## Caenorhabditis elegans CELE_T20D3.3 CHCH domain-containing protein [C6KRJ5]

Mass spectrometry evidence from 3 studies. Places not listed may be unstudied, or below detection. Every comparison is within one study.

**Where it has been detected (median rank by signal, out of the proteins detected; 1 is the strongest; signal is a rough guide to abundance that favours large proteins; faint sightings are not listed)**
whole body [rank 2800 of 4900 (2 studies, 2600 to 3000)]

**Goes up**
whole adult C. elegans worms; daf-2(e1370) vs wild type, both at day 15 of adulthood: 2.1× (n=4)
whole adult Caenorhabditis elegans worms fed E. coli HT115; ncl-1 RNAi vs control RNAi at adult day 2: 1.7× (n=5)
whole adult Caenorhabditis elegans worms fed E. coli HT115; ncl-1 RNAi vs control RNAi at adult day 6: 1.8× (n=5)
whole adult Caenorhabditis elegans worms fed E. coli HT115; ncl-1 RNAi vs control RNAi at adult day 12: 1.7× (n=5)